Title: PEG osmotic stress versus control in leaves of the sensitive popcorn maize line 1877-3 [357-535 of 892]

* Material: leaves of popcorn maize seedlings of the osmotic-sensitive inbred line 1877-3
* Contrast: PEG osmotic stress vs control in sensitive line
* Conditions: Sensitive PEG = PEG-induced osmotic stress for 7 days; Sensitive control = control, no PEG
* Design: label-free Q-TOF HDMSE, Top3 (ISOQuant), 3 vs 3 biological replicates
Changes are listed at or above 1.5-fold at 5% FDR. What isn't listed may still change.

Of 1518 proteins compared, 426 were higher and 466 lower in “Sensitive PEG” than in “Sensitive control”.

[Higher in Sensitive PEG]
* LOC100193696 – 60S ribosomal protein L11 [B4FFZ3]: 2.8x, 3/3 agree
* ZEAMMB73_Zm00001d014792 – Shepherd-like1 [A0A1D6GWE1]: 2.8x, 3/3 agree
* ZEAMMB73_Zm00001d041663 – Jasmonate-induced protein [A0A1D6MXK3]: 2.8x, 3/3 agree
* LOC103639292 – RNA-binding (RRM/RBD/RNP motifs) family protein [A0A1D6KD20]: 2.7x, 3/3 agree
* LOC100283400 – Developmentally-regulated GTP-binding protein 1 [B6TI04]: 2.7x, 3/3 agree
* ZEAMMB73_Zm00001d006725 – Eukaryotic peptide chain release factor subunit 1-1 [B4FQK5]: 2.7x, 3/3 agree
* rf2b – Aldehyde dehydrogenase2 [Q7FWR0]: 2.7x, 3/3 agree
* LOC541829 – glutathione transferase [B4FV03]: 2.7x, 3/3 agree
* LOC100273311 – Aspartate aminotransferase [A0A804ND32]: 2.7x, 3/3 agree
* LOC103641586 – 60S ribosomal protein L12-3 [A0A1D6KIE7]: 2.7x, 3/3 agree
* TUBB2 – Tubulin beta-2 chain [P18026]: 2.7x, 3/3 agree
* ZEAMMB73_Zm00001d025413 – 40S ribosomal protein S10-1 [B4FSW0]: 2.7x, 3/3 agree
* LOC100192631 – Cytochrome P450 superfamily protein [A0A804NJQ7]: 2.7x, 3/3 agree
* LOC542737 – Glucose-1-phosphate adenylyltransferase [A0A804UCH1]: 2.7x, 3/3 agree
* LOC103645585 – TOG domain-containing protein [A0A804M329]: 2.7x, 3/3 agree
* LOC100273823 – Anion-transporting ATPase-like domain-containing protein [A0A804MF52]: 2.7x, 3/3 agree
* DHAR3 – glutathione dehydrogenase (ascorbate) [B4FT31]: 2.6x, 3/3 agree
* LOC100037748 – Tr-type G domain-containing protein [A0A804PZ34]: 2.6x, 3/3 agree
* LOC103652726 – Benzoxazinone synthesis5 [Q8VYA8]: 2.6x, 3/3 agree
* LOC100285108 – Histidine kinase/HSP90-like ATPase domain-containing protein [A0A804PVR0]: 2.6x, 3/3 agree
* LOC103639569 – Cell division cycle protein 48 [A0A804RAS9]: 2.5x, 3/3 agree
* ZEAMMB73_Zm00001d013111 – DnaJ protein [A0A1D6GG02]: 2.5x, 3/3 agree
* ZEAMMB73_Zm00001d045139 – H(+)-exporting diphosphatase [K7VRI2]: 2.5x, 3/3 agree
* LOC100382372 – Isovaleryl-CoA dehydrogenase mitochondrial [A0A804QPC4]: 2.5x, 3/3 agree
* LOC542764 – Superoxide dismutase [B4F925]: 2.5x, 3/3 agree
* LOC100273907 – Lysine--tRNA ligase [A0A096SFU6]: 2.5x, 3/3 agree
* LOC100192351 – Asparagine synthetase [glutamine-hydrolyzing] [B4FF81]: 2.5x, 3/3 agree
* LOC100282444 – Glycylpeptide N-tetradecanoyltransferase [B6T7G0]: 2.5x, 3/3 agree
* LOC100191592 – chitinase [B4F9D5]: 2.5x, 3/3 agree
* A0A804UFE3 – Importin subunit alpha: 2.5x, 3/3 agree
* LOC100192060 – Blue fluorescent1 [K7WHC8]: 2.5x, 3/3 agree
* LOC100501077 – DNA replication licensing factor MCM2 [A0A804NLJ3]: 2.5x, 3/3 agree
* LOC100286003 – Heat shock protein 90-6 mitochondrial [C0PDG3]: 2.5x, 3/3 agree
* LOC100384028 – Sucrose-phosphate synthase [K7TVE3]: 2.5x, 3/3 agree
* LOC100282555 – ER6 protein [B6T8U5]: 2.5x, 3/3 agree
* A0A804P4W1 – Aconitase/3-isopropylmalate dehydratase large subunit alpha/beta/alpha domain-containing protein: 2.4x, 3/3 agree
* LOC100285758 – peptidylprolyl isomerase [B4FUK2]: 2.4x, 3/3 agree
* ZEAMMB73_Zm00001d041656 – Jasmonate-induced protein [A0A1D6MXJ8]: 2.4x, 3/3 agree
* LOC100501536 – Heat shock 70 kDa protein [C4J410]: 2.4x, 3/3 agree
* LOC100284394 – Glutamate decarboxylase [C4J3Y5]: 2.4x, 3/3 agree
* LOC100191612 – 60S ribosomal protein L6 [B4F9G6]: 2.4x, 3/3 agree
* LOC100282083 – tRNA-binding domain-containing protein [A0A804QX06]: 2.4x, 3/3 agree
* ZEAMMB73_Zm00001d034914 – Protein EXPORTIN 1A [A0A1D6LCB0]: 2.4x, 3/3 agree
* LOC100273786 – Aminopeptidase P1 [C0P7J4]: 2.4x, 3/3 agree
* LOC100193477 – T-complex protein 1 subunit zeta [A0A804MU73]: 2.4x, 3/3 agree
* LOC100193827 – non-specific serine/threonine protein kinase [C0HFZ8]: 2.4x, 3/3 agree
* LOC606722 – anthranilate synthase [B4F8P4]: 2.4x, 3/3 agree
* LOC103644298 – Elongation factor 2 [A0A1D6LAW0]: 2.4x, 3/3 agree
* ZEAMMB73_Zm00001d028201 – SecY protein transport family protein [A0A096S5M0]: 2.3x, 3/3 agree
* SH-1 – Sucrose synthase 1 [P04712]: 2.3x, 3/3 agree
* LOC100279549 – UDP-glucose 6-dehydrogenase [B6T9P0]: 2.3x, 3/3 agree
* CAT3 – Catalase isozyme 3 [P18123]: 2.3x, 3/3 agree
* A0A804QJX5 – 3-hydroxyacyl-CoA dehydrogenase: 2.3x, 3/3 agree
* LOC542421 – Calnexin homolog2 [B4FAK8]: 2.3x, 3/3 agree
* A0A804M883 – Pyruvate kinase: 2.3x, 3/3 agree
* ZEAMMB73_Zm00001d011081 – Cytochrome b5 [B6T7Z2]: 2.3x, 3/3 agree
* PAD1 – Proteasome subunit alpha type [A3FMB9]: 2.3x, 3/3 agree
* ZEAMMB73_Zm00001d053776 – Aldehyde dehydrogenase [B4FYG3]: 2.3x, 3/3 agree
* pho1 – Alpha-1_4 glucan phosphorylase [A0A096R382]: 2.3x, 3/3 agree
* LOC100284266 – W2 domain-containing protein [A0A804MJF4]: 2.3x, 3/3 agree
* LOC100285568 – 4-coumarate--CoA ligase [A0A1D6EIR5]: 2.3x, 3/3 agree
* ZEAMMB73_Zm00001d020343 – 4-coumarate--CoA ligase [C4J009]: 2.3x, 3/3 agree
* LOC100383873 – Cullin-associated NEDD8-dissociated protein 1 [A0A804P462]: 2.3x, 3/3 agree
* A0A804NWX6 – Short-chain type dehydrogenase/reductase: 2.3x, 3/3 agree
* ZEAMMB73_Zm00001d004960 – 2-isopropylmalate synthase [C4J3S6]: 2.3x, 3/3 agree
* LOC100280237 – Ribonuclease [K7UVD7]: 2.3x, 3/3 agree
* ZEAMMB73_Zm00001d041657 – OSJNBa0024J22.14-like protein [A0A1D6MXJ9]: 2.3x, 3/3 agree
* LOC100284862 – Putative elongation factor 1-gamma 2 [K7UQT7]: 2.2x, 3/3 agree
* LOC100194265 – 40S ribosomal protein S16 [A0A804NIZ2]: 2.2x, 3/3 agree
* LOC100285944 – glutamine--tRNA ligase [A0A1D6FGA7]: 2.2x, 3/3 agree
* LOC100501384 – MA3 domain-containing protein [A0A1D6LEN7]: 2.2x, 3/3 agree
* LOC100192966 – NAD(P)-binding Rossmann-fold superfamily protein [B4FDB1]: 2.2x, 3/3 agree
* LOC100282651 – Wound/stress protein [K7U5W7]: 2.2x, 3/3 agree
* IPP – inorganic diphosphatase [A0A1D6E513]: 2.2x, 3/3 agree
* ZEAMMB73_Zm00001d007564 – Putative ATP synthase 24 kDa subunit mitochondrial [A0A1D6F784]: 2.2x, 3/3 agree
* LOC100273645 – 60S ribosomal protein L13 [B4FWR7]: 2.2x, 3/3 agree
* LOC100279506 – OSJNBb0091E11.19-like protein [B4FRA6]: 2.2x, 3/3 agree
* GLN6 – Glutamine synthetase root isozyme 1 [P38559]: 2.2x, 3/3 agree
* LOC100284305 – ADP/ATP translocase [A0A804LCU5]: 2.2x, 3/3 agree
* LOC100381785 – RNA helicase [A0A804NKK3]: 2.2x, 3/3 agree
* LOC100382075 – 60S ribosomal protein L4-1 [C0P455]: 2.2x, 3/3 agree
* LOC541919 – pyruvate decarboxylase [A0A804LIK5]: 2.1x, 3/3 agree
* LOC100283846 – CBS domain protein [B4G1D2]: 2.1x, 3/3 agree
* ZEAMMB73_Zm00001d023682 – ABC transporter F family member 1 [A0A1D6IUT1]: 2.1x, 3/3 agree
* A0A804Q7J3 – Uncharacterized protein: 2.1x, 3/3 agree
* P80617 – Unknown protein from spot 207 of 2D-PAGE of etiolated coleoptile: 2.1x, 3/3 agree
* A0A804NR99 – Thioredoxin domain-containing protein: 2.1x, 3/3 agree
* LOC100281767 – Beta-amylase [A0A804LDF4]: 2.1x, 3/3 agree
* LOC100282351 – 60S ribosomal protein L12 [B6T6G1]: 2.1x, 3/3 agree

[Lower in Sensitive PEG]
* A0A804UF37 – Uncharacterized protein: 4.6x, 3/3 agree
* A0A804P2H5 – 50S ribosomal protein L21_ chloroplastic: 4.6x, 3/3 agree
* ZEAMMB73_Zm00001d040163 – 1-deoxy-D-xylulose-5-phosphate reductoisomerase [A0A1D6MNJ0]: 4.6x, 3/3 agree
* LOC103643355 – Small ribosomal subunit protein uS5c [A0A804LXC6]: 4.6x, 3/3 agree
* LOC100192106 – Patellin-5 [A0A804PZZ8]: 4.6x, 3/3 agree
* LOC100274554 – Alpha-galactosidase [A0A804LY71]: 4.5x, 3/3 agree
* LOC100283627 – DREPP2 protein [B6TK17]: 4.5x, 3/3 agree
* LOC100274453 – Chlorophyll a-b binding protein_ chloroplastic [B4G143]: 4.4x, 3/3 agree
* BMY1 – Beta-amylase [P55005]: 4.4x, 3/3 agree
* LOC100273146 – ABC transporter I family member 6 chloroplastic [B4FT76]: 4.4x, 3/3 agree
* LOC103627850 – Clu domain-containing protein [A0A804U9F1]: 4.4x, 3/3 agree
* LOC103640683 – peptidylprolyl isomerase [K7TWH1]: 4.3x, 3/3 agree
* A0A804R324 – 4-coumarate--CoA ligase: 4.3x, 2/2 agree
* LOC100282980 – RRM domain-containing protein [A0A804Q9V8]: 4.3x, 3/3 agree
* LOC103654777 – NAD(P)-binding Rossmann-fold superfamily protein [K7U6M0]: 4.2x, 3/3 agree
* LOC100191237 – Lactoylglutathione lyase [B4F836]: 4.2x, 3/3 agree
* PAL1 – Phenylalanine/tyrosine ammonia-lyase [Q8VXG7]: 4.2x, 3/3 agree
* LOC100276821 – Chalcone-flavonone isomerase family protein [B6TJA9]: 4.1x, 2/2 agree
* LOC100192026 – Heparanase-like protein 1 [A0A804N5B9]: 4.1x, 3/3 agree
* LOC100283099 – Mitochondrial glycoprotein family protein [A0A804QLJ0]: 4.1x, 3/3 agree
* ZEAMMB73_Zm00001d036608 – alpha-glucosidase [A0A1D6LPQ2]: 4.1x, 2/2 agree
* NBP – Nucleic acid-binding protein [Q41834]: 4.1x, 3/3 agree
* ZEAMMB73_Zm00001d025249 – Amidohydrolase-related domain-containing protein [A0A1D6J5V6]: 4x, 3/3 agree
* LOC100193437 – Importin subunit alpha [A0A804QPC7]: 4x, 3/3 agree
* ZEAMMB73_Zm00001d023990 – Putative alcohol dehydrogenase superfamily protein [K7TK74]: 4x, 3/3 agree
* LOC100191381 – RRM domain-containing protein [B4F8L8]: 4x, 3/3 agree
* LOC100279270 – Long-chain-fatty-acid--CoA ligase [A0A804RIS7]: 3.9x, 3/3 agree
* LOC100192462 – Aspartyl protease AED3 [B4FMW6]: 3.9x, 3/3 agree
* RPS4 – Small ribosomal subunit protein eS4 [O22424]: 3.8x, 3/3 agree
* A0A804UHV0 – Phenylalanine ammonia-lyase: 3.8x, 3/3 agree
* LOC100216899 – 50S ribosomal protein L31 [B4FKB3]: 3.8x, 3/3 agree
* LOC100383470 – Monocopper oxidase-like protein SKU5 [A0A804R233]: 3.7x, 3/3 agree
* LOC100217168 – GrpE protein homolog [B4FLR0]: 3.7x, 3/3 agree
* LOC103645956 – Protein ECERIFERUM 26-like [A0A804MAL4]: 3.7x, 3/3 agree
* LOC542653 – Cupin type-1 domain-containing protein [A0A804PTJ9]: 3.7x, 3/3 agree
* A0A804NTN9 – ATP-dependent Clp protease proteolytic subunit: 3.6x, 3/3 agree
* LOC100147735 – AAA+ ATPase domain-containing protein [A0A804PXF1]: 3.6x, 3/3 agree
* LOC103630297 – RuBisCO large subunit-binding protein subunit alpha_ chloroplastic [A0A804Q076]: 3.6x, 3/3 agree
* LOC100191947 – Proteasome subunit alpha type [B4FAR8]: 3.6x, 3/3 agree
* ZEAMMB73_Zm00001d009967 – UDP-sulfoquinovose synthase chloroplastic [C4JAX7]: 3.6x, 3/3 agree
* COMT – Caffeic acid 3-O-methyltransferase [Q06509]: 3.6x, 3/3 agree
* LOC100283382 – Peroxidase [B6THU9]: 3.6x, 3/3 agree
* LOC100283135 – L-ascorbate peroxidase [A0A804PIS3]: 3.6x, 3/3 agree
* LOC103641883 – Elongation factor G_ chloroplastic [K7UKK5]: 3.5x, 3/3 agree
* ZEAMMB73_Zm00001d003846 – Mitochondrial import inner membrane translocase subunit Tim17/Tim22/Tim23 family protein [A0A1D6EBW3]: 3.5x, 3/3 agree
* PIP2-3 – Aquaporin PIP2-3 [Q9ATM7]: 3.5x, 3/3 agree
* LOC100217217 – thioredoxin-dependent peroxiredoxin [B4FM07]: 3.5x, 3/3 agree
* RBCS – Ribulose bisphosphate carboxylase small subunit, chloroplastic [P05348]: 3.4x, 3/3 agree
* A0A804NWE9 – GDSL esterase/lipase: 3.4x, 3/3 agree
* LOC100282128 – Short chain alcohol dehydrogenase1 [A0A1D6GEX5]: 3.4x, 3/3 agree
* LOC100282760 – 4-(cytidine 5'-diphospho)-2-C-methyl-D-erythritol kinase [B6TB55]: 3.4x, 3/3 agree
* rf2c – Aldehyde dehydrogenase3 [Q8S532]: 3.4x, 3/3 agree
* LOC100285190 – phosphoserine phosphatase [A0A804NK24]: 3.4x, 3/3 agree
* LOC107303346 – Phospholipase A1-Igamma1 chloroplastic [A0A1D6MIA3]: 3.4x, 3/3 agree
* ZEAMMB73_Zm00001d030895 – adenine phosphoribosyltransferase [B4FS03]: 3.4x, 3/3 agree
* GATB – Glutamyl-tRNA(Gln) amidotransferase subunit B_ chloroplastic/mitochondrial [A0A804NZC5]: 3.3x, 3/3 agree
* B4FRC6 – Peptidase A1 domain-containing protein: 3.3x, 3/3 agree
* LOC100192838 – PsbP C-terminal domain-containing protein [A0A804QRL9]: 3.3x, 2/2 agree
* LOC100282643 – Ferredoxin--NADP reductase_ chloroplastic [B4FUM2]: 3.3x, 3/3 agree
* LOC103646865 – Fe-S cluster assembly factor HCF101_ chloroplastic [A0A804MIU2]: 3.3x, 3/3 agree
* LOC100283790 – nucleoside-diphosphate kinase [A0A804RDF2]: 3.2x, 3/3 agree
* ZEAMMB73_Zm00001d041119 – Heat shock 70 kDa protein 6 chloroplastic [A0A1D6MUE8]: 3.2x, 3/3 agree
* LOC100280823 – Triose phosphate isomerase5 [B6SMQ5]: 3.2x, 3/3 agree
* mbd105 – Brain acid soluble protein 1 [B6TRL2]: 3.2x, 3/3 agree
* LOC100191713 – Uncharacterized protein [B4F9W1]: 3.2x, 3/3 agree
* ZEAMMB73_Zm00001d043579 – GDSL esterase/lipase [C0P8E3]: 3.2x, 3/3 agree
* LOC100192522 – Chitinase 1 [B4FBN8]: 3.2x, 3/3 agree
* LOC100278239 – Nuclear protein [A0A804NQB4]: 3.1x, 3/3 agree
* LOC100273481 – Alpha/beta hydrolase fold-3 domain-containing protein [B4FVU4]: 3.1x, 3/3 agree
* LOC100282887 – Peptidyl-prolyl cis-trans isomerase [A0A804QPS8]: 3.1x, 3/3 agree
* LOC100216722 – Cysteine synthase [A0A804MIK3]: 3.1x, 3/3 agree
* LOC100194386 – Shikimate O-hydroxycinnamoyltransferase [B4FIA2]: 3.1x, 3/3 agree
* LOC100282551 – UDP-N-acetylglucosamine diphosphorylase 2 [B4FRH7]: 3.1x, 3/3 agree
* LOC100193433 – Rubisco LSMT substrate-binding domain-containing protein [A0A804NGC5]: 3.1x, 2/2 agree
* LOC100277120 – Ribose-phosphate pyrophosphokinase 3_ chloroplastic [A0A804NE50]: 3.1x, 3/3 agree
* LOC100285201 – Aminotransferase class I/classII domain-containing protein [A0A804UFI5]: 3.1x, 3/3 agree
* LOC100381341 – NADPH-protochlorophyllide oxidoreductase [B6TDR4]: 3.1x, 3/3 agree
* ZEAMMB73_Zm00001d038547 – glutamate-1-semialdehyde 2_1-aminomutase [B7ZYW4]: 3x, 3/3 agree
* pcr1 – NADPH-protochlorophyllide oxidoreductase [A0A804M862]: 3x, 3/3 agree
* ZEAMMB73_Zm00001d035761 – Peptidyl-prolyl cis-trans isomerase [A0A1D6LIK1]: 3x, 3/3 agree
* LOC100272888 – STI1/HOP DP domain-containing protein [A0A804M7H7]: 3x, 3/3 agree
* LOC100274039 – Early nodulin-like protein 16 [B4FYQ7]: 3x, 3/3 agree
* LOC100196928 – Heat shock protein 90 kDa [C0P4Q3]: 2.9x, 3/3 agree
* LOC103639463 – Mitochondrial outer membrane protein porin 2 [C4IYM7]: 2.9x, 3/3 agree
* LOC100272829 – Cysteine synthase [B4FR08]: 2.9x, 3/3 agree
* A0A804MIT7 – Pyruvate dehydrogenase E1 component subunit alpha: 2.9x, 3/3 agree
* LOC103654835 – Ubiquitin family protein [K7UR93]: 2.9x, 3/3 agree
* LOC100273201 – KOW domain-containing protein [A0A804PCP6]: 2.9x, 2/2 agree
* LOC542555 – Tr-type G domain-containing protein [A0A804Q1Q9]: 2.8x, 3/3 agree
* LOC103631988 – polyribonucleotide nucleotidyltransferase [A0A1D6HT50]: 2.8x, 3/3 agree